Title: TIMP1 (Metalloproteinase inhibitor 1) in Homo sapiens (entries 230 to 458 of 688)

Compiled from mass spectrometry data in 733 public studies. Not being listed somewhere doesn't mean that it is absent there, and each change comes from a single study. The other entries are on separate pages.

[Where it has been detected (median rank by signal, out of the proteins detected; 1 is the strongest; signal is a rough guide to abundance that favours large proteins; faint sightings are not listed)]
• myocardium; #3400 of 6000 (1 study)
• AML blasts; #3400 of 5800 (2 studies)
• HCT116 cells; #4100 of 8300 (7 studies, 2700 to 6000)
• Huh7 cells; #3800 of 7200 (1 study)
• astrocytes (Homo sapiens with Human immunodeficiency virus 1 with Severe acute respiratory syndrome coronavirus 2); #3400 of 5600 (1 study)
• MV4-11 cells; #4100 of 8100 (2 studies, 1700 to 6400)
• HK-2 cells (Homo sapiens with Severe acute respiratory syndrome coronavirus 2); #3000 of 4300 (1 study)
• SU.86.86 cells; #4100 of 7900 (1 study)
• SUM159PT cells; #3500 of 6000 (4 studies, 1600 to 4600)
• HFFF-TERT fibroblasts (Homo sapiens with Human betaherpesvirus 5); #3800 of 7000 (2 studies, 3500 to 4200)
• VL-17A cells; #3600 of 6100 (1 study)
• peripheral blood leukemia cells; #3500 of 5600 (3 studies, 3000 to 3600)
• HPAC cells; #3700 of 6100 (1 study)
• HEL cells; #3500 of 5500 (1 study)
• transplanted colon organoids; #3800 of 6700 (1 study)
• HUVEC; #4400 of 8900 (2 studies, 3900 to 5000)
• colon mucosa; #3300 of 4900 (1 study)
• Calu-3 cells; #4100 of 7400 (2 studies, 3800 to 4300)
• dermal microvascular endothelial cells; #3800 of 6500 (1 study)
• fibroblasts (Homo sapiens with human cytomegalovirus); #3800 of 6600 (1 study)
• umbilical vein endothelial cells; #3700 of 6200 (2 studies, 3300 to 4100)
• HEK293T cells; #4400 of 8500 (3 studies, 3900 to 5800)
• PANC-1 cells; #4300 of 8200 (2 studies, 4300 to 4400)
• iPSC-derived retinal pigment epithelium; #4200 of 7600 (1 study)
• A375 cells; #3800 of 6200 (9 studies, middle half 3500 to 4400)
• pelvis; #3500 of 5400 (1 study)
• HFFF-TERT fibroblasts; #3600 of 5700 (1 study)
• BE(2)-C cells; #4200 of 7400 (1 study)
• colorectal cancer organoids; #3900 of 6400 (1 study)
• TEX cells; #4000 of 6800 (1 study)
• NT2-D1 cells; #3500 of 5000 (1 study)
• A2780 cells; #4300 of 7600 (2 studies, 3300 to 5300)
• JHOC-5 cells; #4100 of 6900 (2 studies, 2900 to 5300)
• SaOS-2 cells; #4200 of 7000 (1 study)
• H441 cells; #4400 of 7700 (2 studies, 4100 to 4700)
• blood outgrowth endothelial cells; #4600 of 8300 (1 study)
• gastric cancer cell lines; #4400 of 7500 (1 study)
• liver spheroids; #3900 of 5900 (1 study)
• osteoblasts; #4200 of 7100 (1 study)
• lung endothelial cells; #4700 of 8500 (1 study)
• SW1463 cells; #4700 of 8600 (1 study)
• endothelial colony forming cells; #4700 of 8300 (1 study)
• HFFF2 cells; #4200 of 6700 (1 study)
• HMC3 cells; #4600 of 8100 (2 studies, 3600 to 5500)
• SH-SY5Y cells; #4300 of 7100 (2 studies, 3000 to 5600)
• SNU-C5 cells; #4600 of 8000 (1 study)
• kidney endothelial cells; #4800 of 8500 (1 study)
• Jurkat cells; #4100 of 6200 (1 study)
• BT-549 cells; #4500 of 7500 (1 study)
• 1321N1 cells; #5400 of 11000 (1 study)
• WM239A cells; #4400 of 7200 (1 study)
• DLD-1 cells; #5000 of 8900 (3 studies, 3200 to 5000)
• Calu-3 cells (Homo sapiens with Severe acute respiratory syndrome coronavirus 2); #4600 of 7500 (2 studies, 4400 to 4700)
• MCF7 cells; #4200 of 6400 (7 studies, 1100 to 4700)
• AsPC-1 cells; #4300 of 6700 (1 study)
• MRC-5 cells (Homo sapiens with Simian adenovirus Y25 with Severe acute respiratory syndrome coronavirus 2); #4100 of 5900 (1 study)
• A549 cells; #4800 of 7900 (5 studies, 3200 to 5000)
• SNU-C5 cells (Homo sapiens with Escherichia coli); #5200 of 9100 (1 study)
• brain endothelial cells; #5000 of 8500 (1 study)
• U937 cells; #4400 of 6400 (1 study)
• HEK293 cells; #5100 of 8500 (8 studies, middle half 4300 to 5500)
• MCF7 and T47D cells; #4900 of 7400 (1 study)
• bone marrow mesenchymal stem cells; #4700 of 7100 (1 study)
• ARPE-19 cells; #5200 of 8300 (1 study)
• HAP1 cells; #5000 of 7600 (3 studies, 4700 to 6000)
• NCI-H1975 cells; #5100 of 7900 (1 study)
• kidney tubulointerstitium; #4800 of 6800 (1 study)
• Caco-2 cells; #5000 of 7400 (1 study)
• mammary xenograft tumor (Homo sapiens with Mus musculus); #5200 of 8100 (1 study)
• colon organoids; #5000 of 7400 (1 study)
• T-REx-293 cells; #5500 of 8900 (1 study)
• Caco-2 cells (Homo sapiens with Severe acute respiratory syndrome coronavirus 2); #5000 of 7400 (1 study)
• MEG-01 cells; #5000 of 7300 (2 studies, 4900 to 5100)
• kidney tubular epithelial cells; #5700 of 9200 (1 study)
• HT-1080 cells; #5300 of 8200 (1 study)
• Flp-In T-REx 293 cells; #5400 of 8300 (1 study)
• induced pluripotent stem cells; #5600 of 8100 (3 studies, 4000 to 5800)
• iPSC-derived dopaminergic neurons; #5900 of 8800 (1 study)
• LS180 cells; #6900 of 11000 (1 study)

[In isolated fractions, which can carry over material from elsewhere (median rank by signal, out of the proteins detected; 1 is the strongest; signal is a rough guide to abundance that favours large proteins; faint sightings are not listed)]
• colorectal cancer organoids, culture medium; #2 of 3700 (1 study)
• RKO cells, culture medium; #3 of 2200 (1 study)
• dental pulp stem cells, culture medium; #5 of 2300 (1 study)
• amniotic mesenchymal stem cells, culture medium; #4 of 970 (1 study)
• MIA PaCa-2 cells, culture medium; #8 of 2500 (3 studies, 6 to 49)
• pancreatic stellate cells, culture medium; #8 of 2100 (1 study)
• ASC52telo cells, extracellular vesicles; #11 of 3700 (1 study)
• adipose-derived stem cells, culture medium; #5 of 700 (1 study)
• bone marrow mesenchymal stromal cells, culture medium; #7 of 1100 (2 studies, 6 to 8)
• mesenchymal stromal cells, extracellular vesicles; #10 of 2200 (1 study)
• mesenchymal stem cells, culture medium; #8 of 950 (1 study)
• stem cells from human exfoliated deciduous teeth, culture medium; #12 of 2100 (1 study)
• HS-5 cells, culture medium; #12 of 1900 (1 study)
• adipose-derived mesenchymal stromal cells, culture medium; #8 of 870 (4 studies, 6 to 46)
• HepaRG cells, culture medium; #5 of 260 (1 study)
• LS1034 cells, culture medium; #26 of 5700 (1 study)
• hBMSC-TERT cells, culture medium; #5 of 180 (1 study)
• pancreatic ductal adenocarcinoma cells, secretome; #21 of 3100 (1 study)
• adipose-derived mesenchymal stem cells, culture medium; #7 of 270 (1 study)
• 3D bone model, culture medium; #24 of 2300 (1 study)
• adipocytes, culture medium; #24 of 1600 (1 study)
• SW480 cells, culture medium; #37 of 3700 (2 studies)
• cardiac fibroblasts, culture medium; #8 of 160 (1 study)
• dermal fibroblasts, culture medium; #15 of 540 (3 studies, 9 to 89)
• HCT116 cells, culture medium; #32 of 2400 (2 studies, 26 to 38)
• A431 cells, culture medium; #23 of 1100 (1 study)
• glioblastoma cells, culture medium; #37 of 2400 (1 study)
• cancer-associated myofibroblasts, culture medium; #26 of 1000 (1 study)
• LoVo cells, culture medium; #38 of 2100 (1 study)
• HEK293T cells, culture medium; #33 of 1600 (1 study)
• LN-229 cells, culture medium; #12 of 200 (1 study)
• BxPC-3 cells, culture medium; #44 of 2600 (1 study)
• myotubes, culture medium; #44 of 2500 (1 study)
• Wharton's jelly mesenchymal stem cells, culture medium; #10 of 120 (1 study)
• THP-1 macrophages, culture medium; #30 of 1100 (2 studies, 4 to 57)
• HT-29 cells, culture medium; #45 of 2200 (1 study)
• bone marrow mesenchymal stem cells, culture medium; #28 of 760 (2 studies, 18 to 38)
• BT-549 cells, extracellular vesicles; #12 of 110 (1 study)
• mesenchymal stromal cells, culture medium; #15 of 150 (1 study)
• A549 cells, culture medium; #66 of 2900 (2 studies, 28 to 100)
• COLO 205 cells, culture medium; #58 of 2200 (1 study)
• breast cancer cell lines, culture medium; #48 of 1500 (1 study)
• articular cartilage explants, culture medium; #27 of 460 (1 study)
• brain microvascular endothelial cells, culture medium; #52 of 1700 (1 study)
• WI-26 fibroblasts, culture medium; #70 of 2000 (1 study)
• N/TERT keratinocytes, culture medium; #43 of 740 (1 study)
• HUVEC, culture medium; #89 of 3100 (1 study)
• induced pluripotent stem cells, culture medium; #65 of 1600 (1 study)
• prostate cancer cells, culture medium; #100 of 3600 (2 studies, 31 to 170)
• spinal microtissues, culture medium; #49 of 830 (1 study)
• HBEC34-KT cells, culture medium; #66 of 1400 (1 study)
• mesenchymal progenitors, culture medium; #25 of 190 (1 study)
• iPSC-derived astrocytes, culture medium; #100 of 3100 (1 study)
• LN-18 cells, culture medium; #42 of 510 (1 study)
• U251 cells, culture medium; #27 of 200 (1 study)
• SUIT-2 cells, culture medium; #84 of 1900 (1 study)
• PANC-1 cells, culture medium; #78 of 1600 (3 studies, 58 to 110)
• NB-19 cells, culture medium; #54 of 750 (1 study)
• platelet releasate, secreted proteins; #26 of 170 (1 study)
• AsPC-1 cells, culture medium; #74 of 1300 (1 study)
• MDA-MB-231 cells, culture medium; #100 of 2300 (4 studies, 15 to 220)
• iPSC-derived cardiomyocytes, culture medium; #82 of 1500 (1 study)
• aorta, heparin cation exchange peak; #93 of 1900 (1 study)
• hTERT-RPE1 cells, culture medium; #52 of 540 (1 study)
• HEK293 cells, culture medium; #98 of 1900 (2 studies, 48 to 150)
• fibroblasts, culture medium; #53 of 510 (2 studies, 37 to 69)
• MEG-01 cells, secretome; #120 of 2300 (1 study)
• LN-308 cells, culture medium; #83 of 1100 (1 study)
• Kelly cells, culture medium; #67 of 690 (1 study)
• placenta, culture medium; #53 of 360 (1 study)
• amniotic fluid, depleted of abundant proteins (Homo sapiens with Human cytomegalovirus); #87 of 960 (1 study)
• HBEC3-KT cells, culture medium; #60 of 460 (1 study)
• HaCaT cells, culture medium; #96 of 1100 (3 studies, 44 to 120)
• osteochondral explant culture medium, culture medium; #61 of 450 (1 study)
• pancreatic cells, culture medium; #57 of 370 (1 study)
• IMR-90 cells, culture medium; #51 of 270 (1 study)
• T98G cells, culture medium; #66 of 450 (1 study)
• Man-13 embryonic stem cells, culture medium; #160 of 2300 (1 study)
• platelets, secretome; #140 of 1900 (1 study)
• amniotic epithelial cells, culture medium; #100 of 890 (1 study)
• U937-derived macrophages, culture medium; #47 of 180 (1 study)
• tumoroids, culture medium; #100 of 760 (1 study)
• ascites, depleted of abundant proteins; #75 of 420 (1 study)
• HPDE cells, culture medium; #170 of 2000 (1 study)
• H1975 cells, culture medium; #120 of 920 (2 studies, 90 to 140)
• pancreatic cancer cell lines, culture medium; #210 of 2900 (2 studies, 93 to 330)
• aqueous humor, depleted of abundant proteins; #90 of 530 (1 study)
• MDA-MB-231 cells, extracellular vesicles; #150 of 1200 (3 studies, 130 to 440)
• IMR-90 cells, soluble fraction; #360 of 7100 (1 study)
• keratinocytes, culture medium; #170 of 1400 (2 studies, 20 to 320)
• T-47D cells, extracellular vesicles; #120 of 690 (1 study)
• cancer-associated fibroblasts, culture medium; #300 of 4100 (1 study)
• AGS cells, extracellular vesicles; #180 of 1400 (1 study)
• pancreatic cancer cell lines, cell surface; #300 of 3600 (1 study)
• HCC4006 cells, culture medium; #160 of 850 (1 study)
• amniotic fluid, extracellular vesicles; #310 of 3400 (3 studies, 150 to 420)
• pericardial fluid, depleted of abundant proteins; #110 of 380 (1 study)
• HNSCC cell lines, culture medium; #300 of 3000 (1 study)
• HPDE H6c7 cells, culture medium; #120 of 510 (1 study)
• engineered vascular tissue, soluble extract; #500 of 8100 (1 study)
• synovial fluid, depleted of abundant proteins; #100 of 350 (1 study)
• HCT116 cells, extracellular vesicles; #240 of 1800 (1 study)
• cerebrospinal fluid, depleted of abundant proteins; #160 of 750 (3 studies, 140 to 180)
• blood vessel organoids, secretome; #130 of 510 (1 study)
• cardiac progenitor cells, extracellular vesicles; #190 of 1100 (1 study)
• HepG2 cells, culture medium; #200 of 1100 (1 study)
• endometrial stromal cells, culture medium; #150 of 620 (1 study)
• AGS cells, extracellular vesicles (Homo sapiens with Helicobacter pylori); #250 of 1600 (1 study)
• SW480 cells, extracellular vesicles; #280 of 2000 (1 study)
• skin fibroblasts, extracellular vesicles; #150 of 520 (1 study)
• blood serum, depleted of abundant proteins; #210 of 980 (4 studies, 190 to 270)
• HT-29 cells, extracellular vesicles; #330 of 2300 (1 study)
• H1703 cells, culture medium; #220 of 1100 (1 study)
• lung cancer cell lines, culture medium; #440 of 4100 (1 study)
• MRC-5 cells, extracellular vesicles; #200 of 830 (1 study)
• MCF-7 cells, extracellular vesicles; #310 of 2000 (1 study)
• cerebrospinal fluid, bead-enriched fraction; #210 of 880 (1 study)
• H522 cells, culture medium; #250 of 1300 (1 study)
• blood plasma, depleted of abundant proteins; #280 of 1600 (7 studies, 110 to 810)
• LNCaP cells, extracellular vesicles; #450 of 3800 (1 study)
• SW1573 cells, culture medium; #230 of 970 (1 study)
• urine, extracellular vesicles; #400 of 2800 (2 studies, 220 to 560)
• HCC4011 cells, culture medium; #220 of 850 (1 study)
• seminal plasma, extracellular vesicles; #380 of 2200 (1 study)
• LoVo cells, extracellular vesicles; #360 of 2000 (1 study)
• A3.01 cells, extracellular vesicles; #230 of 770 (1 study)
• engineered vascular tissue, ECM-enriched extract (guanidine); #740 of 7800 (1 study)
• pancreatic cancer cells, culture medium; #310 of 1300 (1 study)
• foreskin fibroblasts, cytoplasm; #660 of 5900 (1 study)
• H2228 cells, culture medium; #320 of 1300 (1 study)
• KM12L4a cells, culture medium; #460 of 2700 (1 study)
• aorta, whole extract; #400 of 2000 (1 study)
• MDA-MB-468 cells, culture medium; #470 of 2400 (1 study)
• bronchial epithelial cells, mucus; #620 of 4000 (1 study)
• cerebrospinal fluid, extracellular vesicles; #360 of 1300 (1 study)
• cerebral organoids, extracellular vesicles; #360 of 1300 (1 study)
• colorectal cancer cell lines, culture medium; #690 of 4100 (1 study)
• COLO 205 cells, extracellular vesicles; #520 of 2100 (1 study)
• fibroblasts, mitochondria; #550 of 2300 (1 study)
• C91/PL cells, virions (Homo sapiens with Human T-lymphotropic virus 1); #570 of 2100 (1 study)
• nasal epithelial cells, mucus; #950 of 4000 (1 study)
• PC-3 cells, extracellular vesicles; #930 of 3600 (1 study)
• U2OS cells, mitochondrial membranes; #1000 of 3600 (1 study)
• neuroblastoma xenograft, plasma membrane; #1200 of 4500 (1 study)

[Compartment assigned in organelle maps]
• endoplasmic reticulum (UniProt gives secreted); MRC-5 cells, fibroblasts, HEK293 cells
• nucleus (UniProt gives secreted); NCI-H1975 cells, NCI-H2009 cells, NCI-H727 cells

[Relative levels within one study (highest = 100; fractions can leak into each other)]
• thyroid cancer cells 100, central nervous system cancer cell lines 88, bone cancer cell lines 81, autonomic ganglia cancer cell lines 77, down to haematopoietic and lymphoid cancer cell lines 18
• BT-549 cells 100, HCC1569 cells 88, HCC1954 cells 53, HCC1937 cells 52, down to LCC2 cells 19
• MDA-MB-157 cells 100, MCF7 cells 31, SUM149PT cells 28, HCC38 cells 25, down to HCC1419 cells 5
• MDA-MB-231 cells 100, BT-549 cells 95, HCC1937 cells 49, MDA-MB-468 cells 34, down to HCC1599 cells 23